# SF3B2 Splicing factor 3b subunit 2, Macaca fascicularis

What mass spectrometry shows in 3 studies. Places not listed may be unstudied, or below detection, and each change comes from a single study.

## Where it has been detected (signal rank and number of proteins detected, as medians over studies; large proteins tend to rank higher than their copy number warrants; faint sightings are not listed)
- cerebral cortex [rank 2000 of 5300 (1 study)]
- liver [rank 2000 of 4300 (1 study)]
- spinal cord [rank 2600 of 5200 (1 study)]

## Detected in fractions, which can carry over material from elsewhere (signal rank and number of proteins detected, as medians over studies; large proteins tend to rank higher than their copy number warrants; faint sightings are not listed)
- cerebral cortex, synaptosomes [rank 1200 of 7900 (1 study)]